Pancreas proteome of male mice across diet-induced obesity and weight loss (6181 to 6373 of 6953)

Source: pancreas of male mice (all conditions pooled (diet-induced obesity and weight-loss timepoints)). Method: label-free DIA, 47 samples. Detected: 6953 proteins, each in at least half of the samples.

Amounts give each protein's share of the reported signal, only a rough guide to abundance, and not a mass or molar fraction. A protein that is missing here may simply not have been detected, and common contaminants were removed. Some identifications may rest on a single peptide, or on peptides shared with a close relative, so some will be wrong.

| rank | gene name | protein name | amount (ppm) | seen in |
| --- | --- | --- | --- | --- |
| 6181 | Vrk2 | Serine/threonine-protein kinase VRK2 | 2 | 39/47 |
| 6182 | Mtmr2 | Phosphatidylinositol-3,5-bisphosphate 3-phosphatase MTMR2 | 2 | 36/47 |
| 6183 | Pcmtd2 | Protein-L-isoaspartate O-methyltransferase domain-containing protein 2 | 2 | 32/47 |
| 6184 | Kxd1 | KxDL motif-containing protein 1 | 2 | 39/47 |
| 6185 | Emcn | Endomucin | 2 | 47/47 |
| 6186 | Tasor2 | Protein TASOR 2 | 2 | 36/47 |
| 6187 | Tbc1d8 | TBC1 domain family member 8 | 2 | 47/47 |
| 6188 | Gng11 | Guanine nucleotide-binding protein G(I)/G(S)/G(O) subunit gamma-11 | 2 | 38/47 |
| 6189 | Kdm2a | Lysine-specific demethylase 2A | 2 | 47/47 |
| 6190 | Vcpkmt | Protein N-lysine methyltransferase METTL21D | 2 | 47/47 |
| 6191 | Them6 | Protein THEM6 | 2 | 47/47 |
| 6192 | Rhbdf1 | Inactive rhomboid protein 1 | 2 | 42/47 |
| 6193 | Irf2 | Interferon regulatory factor 2 | 2 | 38/47 |
| 6194 | Cnst | Consortin | 2 | 47/47 |
| 6195 | Dock8 | Dedicator of cytokinesis protein 8 | 2 | 46/47 |
| 6196 | Prepl | Prolyl endopeptidase-like | 2 | 31/47 |
| 6197 | Muc2 | Mucin-2 | 1.9 | 34/47 |
| 6198 | Stx3 | Syntaxin-3 | 1.9 | 47/47 |
| 6199 | Arhgap35 | Rho GTPase-activating protein 35 | 1.9 | 47/47 |
| 6200 | Nepro | Nucleolus and neural progenitor protein | 1.9 | 46/47 |
| 6201 | Cactin | Splicing factor Cactin | 1.9 | 42/47 |
| 6202 | Anapc5 | Anaphase-promoting complex subunit 5 | 1.9 | 47/47 |
| 6203 | Rxra | Retinoic acid receptor RXR-alpha | 1.9 | 47/47 |
| 6204 | Pex16 | Peroxisomal membrane protein PEX16 | 1.9 | 47/47 |
| 6205 | Pde4a | 3',5'-cyclic-AMP phosphodiesterase 4A | 1.9 | 46/47 |
| 6206 | Coq2 | 4-hydroxybenzoate polyprenyltransferase, mitochondrial | 1.9 | 36/47 |
| 6207 | Rps6ka4 | Ribosomal protein S6 kinase alpha-4 | 1.9 | 47/47 |
| 6208 | Vps37a | Vacuolar protein sorting-associated protein 37A | 1.9 | 47/47 |
| 6209 | Atp11a | Phospholipid-transporting ATPase IH | 1.9 | 47/47 |
| 6210 | Bmpr2 | Bone morphogenetic protein receptor type-2 | 1.9 | 47/47 |
| 6211 | Lrrc8a | Volume-regulated anion channel subunit LRRC8A | 1.9 | 47/47 |
| 6212 | Sipa1 | Signal-induced proliferation-associated protein 1 | 1.9 | 47/47 |
| 6213 | Rassf7 | Ras association domain-containing protein 7 | 1.9 | 46/47 |
| 6214 | Dido1 | Death-inducer obliterator 1 | 1.9 | 47/47 |
| 6215 | Ccdc112 | Coiled-coil domain-containing protein 112 | 1.9 | 47/47 |
| 6216 | Caap1 | Caspase activity and apoptosis inhibitor 1 | 1.9 | 47/47 |
| 6217 | Znf652 | Zinc finger protein 652 | 1.9 | 47/47 |
| 6218 | Myo1g | Unconventional myosin-Ig | 1.9 | 39/47 |
| 6219 | Ankib1 | Ankyrin repeat and IBR domain-containing protein 1 | 1.9 | 47/47 |
| 6220 | Dnm1 | Dynamin-1 | 1.9 | 47/47 |
| 6221 | Thg1l | Probable tRNA(His) guanylyltransferase | 1.9 | 39/47 |
| 6222 | C9orf72 | Guanine nucleotide exchange factor C9orf72 homolog | 1.9 | 47/47 |
| 6223 | Golm2 | Protein GOLM2 | 1.9 | 47/47 |
| 6224 | Mindy2 | Ubiquitin carboxyl-terminal hydrolase MINDY-2 | 1.9 | 47/47 |
| 6225 | Sirt3 | NAD-dependent protein deacetylase sirtuin-3 | 1.9 | 47/47 |
| 6226 | Usp40 | Ubiquitin carboxyl-terminal hydrolase 40 | 1.9 | 39/47 |
| 6227 | Uimc1 | BRCA1-A complex subunit RAP80 | 1.9 | 47/47 |
| 6228 | Tbck | TBC domain-containing protein kinase-like protein | 1.9 | 47/47 |
| 6229 | Evl | Ena/VASP-like protein | 1.9 | 47/47 |
| 6230 | Fam185a | Protein FAM185A | 1.9 | 35/47 |
| 6231 | Emilin2 | EMILIN-2 | 1.9 | 47/47 |
| 6232 | Sdhaf4 | Succinate dehydrogenase assembly factor 4, mitochondrial | 1.9 | 47/47 |
| 6233 | Chd8 | Chromodomain-helicase-DNA-binding protein 8 | 1.9 | 47/47 |
| 6234 | Rnft1 | E3 ubiquitin-protein ligase RNFT1 | 1.9 | 47/47 |
| 6235 | Guf1 | Translation factor Guf1, mitochondrial | 1.8 | 44/47 |
| 6236 | Slc30a8 | Proton-coupled zinc antiporter SLC30A8 | 1.8 | 40/47 |
| 6237 | Ccdc9b | Coiled-coil domain-containing protein 9B | 1.8 | 47/47 |
| 6238 | Wiz | Protein Wiz | 1.8 | 47/47 |
| 6239 | Helz | Probable helicase with zinc finger domain | 1.8 | 47/47 |
| 6240 | Gkap1 | G kinase-anchoring protein 1 | 1.8 | 47/47 |
| 6241 | Usp3 | Ubiquitin carboxyl-terminal hydrolase 3 | 1.8 | 33/47 |
| 6242 | Spag1 | Sperm-associated antigen 1 | 1.8 | 28/47 |
| 6243 | Camp | Cathelicidin antimicrobial peptide | 1.8 | 47/47 |
| 6244 | Mustn1 | Musculoskeletal embryonic nuclear protein 1 | 1.8 | 39/47 |
| 6245 | Smox | Spermine oxidase | 1.8 | 47/47 |
| 6246 | Zhx1 | Zinc fingers and homeoboxes protein 1 | 1.8 | 47/47 |
| 6247 | Marf1 | Meiosis regulator and mRNA stability factor 1 | 1.8 | 47/47 |
| 6248 | Mrm2 | rRNA methyltransferase 2, mitochondrial | 1.8 | 46/47 |
| 6249 | Gnaz | Guanine nucleotide-binding protein G(z) subunit alpha | 1.8 | 46/47 |
| 6250 | Camsap2 | Calmodulin-regulated spectrin-associated protein 2 | 1.8 | 47/47 |
| 6251 | Helb | DNA helicase B | 1.8 | 47/47 |
| 6252 | Apba3 | Amyloid-beta A4 precursor protein-binding family A member 3 | 1.8 | 46/47 |
| 6253 | Smim11 | Small integral membrane protein 11 | 1.8 | 47/47 |
| 6254 | Letmd1 | LETM1 domain-containing protein 1 | 1.8 | 39/47 |
| 6255 | Mturn | Maturin | 1.8 | 38/47 |
| 6256 | Slc35g1 | Solute carrier family 35 member G1 | 1.8 | 46/47 |
| 6257 | Sppl2b | Signal peptide peptidase-like 2B | 1.8 | 44/47 |
| 6258 | Adam9 | Disintegrin and metalloproteinase domain-containing protein 9 | 1.8 | 44/47 |
| 6259 | Krtcap3 | Keratinocyte-associated protein 3 | 1.8 | 42/47 |
| 6260 | Trim3 | Tripartite motif-containing protein 3 | 1.8 | 45/47 |
| 6261 | Csnk1g2/Csnk1g3 | Casein kinase I isoform gamma-2 | 1.8 | 47/47 |
| 6262 | Ttyh1 | Protein tweety homolog 1 | 1.8 | 47/47 |
| 6263 | Fam83f | Protein FAM83F | 1.8 | 47/47 |
| 6264 | Rnf14 | E3 ubiquitin-protein ligase RNF14 | 1.8 | 29/47 |
| 6265 | Gnb1l | Guanine nucleotide-binding protein subunit beta-like protein 1 | 1.8 | 36/47 |
| 6266 | Sharpin | Sharpin | 1.8 | 46/47 |
| 6267 | L3hypdh | Trans-L-3-hydroxyproline dehydratase | 1.8 | 30/47 |
| 6268 | Hltf | Helicase-like transcription factor | 1.8 | 47/47 |
| 6269 | Epg5 | Ectopic P granules protein 5 homolog | 1.8 | 47/47 |
| 6270 | Slc2a13 | Proton myo-inositol cotransporter | 1.8 | 46/47 |
| 6271 | Sparcl1 | SPARC-like protein 1 | 1.8 | 47/47 |
| 6272 | Tgfbrap1 | Transforming growth factor-beta receptor-associated protein 1 | 1.8 | 47/47 |
| 6273 | Fmo4 | Dimethylaniline monooxygenase [N-oxide-forming] 4 | 1.8 | 47/47 |
| 6274 | Kynu | Kynureninase | 1.8 | 43/47 |
| 6275 | Furin | Furin | 1.8 | 47/47 |
| 6276 | Tspan4 | Tetraspanin-4 | 1.8 | 28/47 |
| 6277 | Ubtd1 | Ubiquitin domain-containing protein 1 | 1.8 | 41/47 |
| 6278 | Iqsec1 | IQ motif and SEC7 domain-containing protein 1 | 1.8 | 47/47 |
| 6279 | Gtf2h1 | General transcription factor IIH subunit 1 | 1.8 | 47/47 |
| 6280 | Nkrf | NF-kappa-B-repressing factor | 1.7 | 46/47 |
| 6281 | Slc2a3 | Solute carrier family 2, facilitated glucose transporter member 3 | 1.7 | 39/47 |
| 6282 | Ly6d | Lymphocyte antigen 6D | 1.7 | 33/47 |
| 6283 | Ccnk | Cyclin-K | 1.7 | 47/47 |
| 6284 | Msrb1 | Methionine-R-sulfoxide reductase B1 | 1.7 | 45/47 |
| 6285 | Dis3l | DIS3-like exonuclease 1 | 1.7 | 47/47 |
| 6286 | Pdp1 | [Pyruvate dehydrogenase [acetyl-transferring]]-phosphatase 1, mitochondrial | 1.7 | 47/47 |
| 6287 | Gnb4 | Guanine nucleotide-binding protein subunit beta-4 | 1.7 | 40/47 |
| 6288 | Rftn1 | Raftlin | 1.7 | 47/47 |
| 6289 | Frem2 | FRAS1-related extracellular matrix protein 2 | 1.7 | 45/47 |
| 6290 | Itm2c | Integral membrane protein 2C | 1.7 | 45/47 |
| 6291 | Xbp1 | X-box-binding protein 1 | 1.7 | 45/47 |
| 6292 | Telo2 | Telomere length regulation protein TEL2 homolog | 1.7 | 47/47 |
| 6293 | Bltp2 | Bridge-like lipid transfer protein family member 2 | 1.7 | 46/47 |
| 6294 | Gramd1a | Protein Aster-A | 1.7 | 41/47 |
| 6295 | Tmem102 | Transmembrane protein 102 | 1.7 | 44/47 |
| 6296 | Siglec1 | Sialoadhesin | 1.7 | 46/47 |
| 6297 | Heatr6 | HEAT repeat-containing protein 6 | 1.7 | 47/47 |
| 6298 | Tpx2 | Targeting protein for Xklp2 | 1.7 | 24/47 |
| 6299 | Pom121 | Nuclear envelope pore membrane protein POM 121 | 1.7 | 47/47 |
| 6300 | Mrpl51 | Large ribosomal subunit protein mL51 | 1.7 | 42/47 |
| 6301 | Ang | Angiogenin | 1.7 | 46/47 |
| 6302 | Cdkn2c | Cyclin-dependent kinase 4 inhibitor C | 1.7 | 40/47 |
| 6303 | Snta1 | Alpha-1-syntrophin | 1.7 | 47/47 |
| 6304 | Lama3 | Laminin subunit alpha-3 | 1.7 | 47/47 |
| 6305 | Surf2 | Surfeit locus protein 2 | 1.7 | 47/47 |
| 6306 | Champ1 | Chromosome alignment-maintaining phosphoprotein 1 | 1.7 | 47/47 |
| 6307 | Sgk2 | Serine/threonine-protein kinase Sgk2 | 1.7 | 46/47 |
| 6308 | Slc39a1 | Zinc transporter ZIP1 | 1.7 | 44/47 |
| 6309 | Ccdc66 | Coiled-coil domain-containing protein 66 | 1.7 | 36/47 |
| 6310 | Taf5l | TAF5-like RNA polymerase II p300/CBP-associated factor-associated factor 65 kDa subunit 5L | 1.7 | 46/47 |
| 6311 | Mylk2 | Myosin light chain kinase 2, skeletal/cardiac muscle | 1.7 | 46/47 |
| 6312 | Pan2 | PAN2-PAN3 deadenylation complex catalytic subunit Pan2 | 1.7 | 47/47 |
| 6313 | Dab2ip | Disabled homolog 2-interacting protein | 1.7 | 47/47 |
| 6314 | Gprc5c | G-protein coupled receptor family C group 5 member C | 1.7 | 47/47 |
| 6315 | Tmem177 | Transmembrane protein 177 | 1.7 | 47/47 |
| 6316 | Frs2 | Fibroblast growth factor receptor substrate 2 | 1.7 | 47/47 |
| 6317 | Fam13a | Protein FAM13A | 1.7 | 46/47 |
| 6318 | Dbn1 | Drebrin | 1.7 | 47/47 |
| 6319 | Ilrun | Protein ILRUN | 1.7 | 45/47 |
| 6320 | Nipbl | Nipped-B-like protein | 1.7 | 47/47 |
| 6321 | Chrm3 | Muscarinic acetylcholine receptor M3 | 1.6 | 40/47 |
| 6322 | Synpo | Synaptopodin | 1.6 | 47/47 |
| 6323 | Ap4e1 | AP-4 complex subunit epsilon-1 | 1.6 | 47/47 |
| 6324 | Pan3 | PAN2-PAN3 deadenylation complex subunit Pan3 | 1.6 | 47/47 |
| 6325 | P01819 | Ig heavy chain V region MOPC 141 | 1.6 | 45/47 |
| 6326 | Ahsp | Alpha-hemoglobin-stabilizing protein | 1.6 | 47/47 |
| 6327 | Akap13 | A-kinase anchor protein 13 | 1.6 | 47/47 |
| 6328 | Stk11 | Serine/threonine-protein kinase STK11 | 1.6 | 36/47 |
| 6329 | Smim13 | Small integral membrane protein 13 | 1.6 | 32/47 |
| 6330 | Poglut2 | Protein O-glucosyltransferase 2 | 1.6 | 47/47 |
| 6331 | Wrap53 | Telomerase Cajal body protein 1 | 1.6 | 47/47 |
| 6332 | Dstyk | Dual serine/threonine and tyrosine protein kinase | 1.6 | 28/47 |
| 6333 | Ankrd49 | Ankyrin repeat domain-containing protein 49 | 1.6 | 39/47 |
| 6334 | Cdadc1 | Cytidine and dCMP deaminase domain-containing protein 1 | 1.6 | 47/47 |
| 6335 | Igkv2-112 | Immunoglobulin kappa variable 2-112 | 1.6 | 32/47 |
| 6336 | Kif5c | Kinesin heavy chain isoform 5C | 1.6 | 47/47 |
| 6337 | Q8R3Y5 | Uncharacterized protein C19orf47 homolog | 1.6 | 47/47 |
| 6338 | Syne3 | Nesprin-3 | 1.6 | 43/47 |
| 6339 | Rsrc1 | Serine/Arginine-related protein 53 | 1.6 | 47/47 |
| 6340 | Virma | Protein virilizer homolog | 1.6 | 47/47 |
| 6341 | Tango6 | Transport and Golgi organization protein 6 homolog | 1.6 | 46/47 |
| 6342 | Polr2d | DNA-directed RNA polymerase II subunit RPB4 | 1.6 | 47/47 |
| 6343 | Tnk1 | Non-receptor tyrosine-protein kinase TNK1 | 1.6 | 42/47 |
| 6344 | Fam193a | Protein FAM193A | 1.6 | 43/47 |
| 6345 | Snx16 | Sorting nexin-16 | 1.6 | 41/47 |
| 6346 | Tspyl4 | Testis-specific Y-encoded-like protein 4 | 1.6 | 47/47 |
| 6347 | Pop4 | Ribonuclease P protein subunit p29 | 1.6 | 47/47 |
| 6348 | Irak3 | Interleukin-1 receptor-associated kinase 3 | 1.6 | 47/47 |
| 6349 | Tor4a | Torsin-4A | 1.6 | 45/47 |
| 6350 | Mettl5 | rRNA N(6)-adenosine-methyltransferase METTL5 | 1.6 | 31/47 |
| 6351 | Cip2a | Protein CIP2A | 1.6 | 24/47 |
| 6352 | Egfl6 | Epidermal growth factor-like protein 6 | 1.6 | 30/47 |
| 6353 | Rabepk | Rab9 effector protein with kelch motifs | 1.6 | 45/47 |
| 6354 | Dcun1d2 | DCN1-like protein 2 | 1.6 | 47/47 |
| 6355 | Iap | IgE-binding protein | 1.6 | 44/47 |
| 6356 | Prxl2c | Peroxiredoxin-like 2C | 1.6 | 46/47 |
| 6357 | Ugt1a1 | UDP-glucuronosyltransferase 1A1 | 1.6 | 36/47 |
| 6358 | C1s1 | Complement C1s-1 subcomponent | 1.5 | 45/47 |
| 6359 | Cdk4 | Cyclin-dependent kinase 4 | 1.5 | 47/47 |
| 6360 | Rgl2 | Ral guanine nucleotide dissociation stimulator-like 2 | 1.5 | 47/47 |
| 6361 | Mblac1 | Metallo-beta-lactamase domain-containing protein 1 | 1.5 | 44/47 |
| 6362 | Zc3h13 | Zinc finger CCCH domain-containing protein 13 | 1.5 | 46/47 |
| 6363 | Gemin6 | Gem-associated protein 6 | 1.5 | 44/47 |
| 6364 | Magix | PDZ domain-containing protein MAGIX | 1.5 | 45/47 |
| 6365 | Ern1 | Serine/threonine-protein kinase/endoribonuclease IRE1 | 1.5 | 47/47 |
| 6366 | Tmc5 | Transmembrane channel-like protein 5 | 1.5 | 42/47 |
| 6367 | Znf787 | Zinc finger protein 787 | 1.5 | 47/47 |
| 6368 | Cacul1 | CDK2-associated and cullin domain-containing protein 1 | 1.5 | 47/47 |
| 6369 | Vps8 | Vacuolar protein sorting-associated protein 8 homolog | 1.5 | 47/47 |
| 6370 | Nsmaf | Protein FAN | 1.5 | 36/47 |
| 6371 | Smarcd1 | SWI/SNF-related matrix-associated actin-dependent regulator of chromatin subfamily D member 1 | 1.5 | 46/47 |
| 6372 | Zbtb20 | Zinc finger and BTB domain-containing protein 20 | 1.5 | 47/47 |
| 6373 | Pikfyve | 1-phosphatidylinositol 3-phosphate 5-kinase | 1.5 | 47/47 |